## Caenorhabditis elegans inx-16 Innexin-16

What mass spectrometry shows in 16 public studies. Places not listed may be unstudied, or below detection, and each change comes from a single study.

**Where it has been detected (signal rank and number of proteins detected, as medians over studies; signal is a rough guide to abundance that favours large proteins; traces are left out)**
L4 larva; #1400 of 6000 (1 study)
intestine; #950 of 2100 (1 study)
gravid adult; #1700 of 3400 (1 study)
whole body; #2400 of 5200 (6 studies, 1300 to 2900)
young adult; #2400 of 5200 (2 studies, 1800 to 3000)
larva; #2100 of 3300 (1 study)
whole organism; #2800 of 4700 (4 studies, 2100 to 3300)

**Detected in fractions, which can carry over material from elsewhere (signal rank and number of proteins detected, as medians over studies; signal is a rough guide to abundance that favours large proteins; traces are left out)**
L4 larva, mitochondria; #1000 of 5900 (1 study)

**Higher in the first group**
whole daf-2(e1370) mutant Caenorhabditis elegans larvae | L3 larvae (exiting dauer) vs dauer larvae | quantified only in L3 larva (n=3)
whole Caenorhabditis elegans worms | ufd-3 mutant vs wild type | 1.5× (n=3)
whole adult Caenorhabditis elegans worms fed E. coli HT115 | adult day 12 vs adult day 2, both control RNAi | 1.8× (n=5)

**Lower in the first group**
whole adult C. elegans worms | day 5 vs day 1 of adulthood, wild type | 1.6× (n=4)

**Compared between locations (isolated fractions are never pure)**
Caenorhabditis elegans | gonad vs intestine, single-worm tissue | quantified only in intestine, 1 worm (n=6)
Caenorhabditis elegans | gonad vs intestine, tissue pooled from five worms | quantified only in intestine, 5 worms (n=4)
Caenorhabditis elegans | gonad vs intestine | quantified only in intestine (n=3)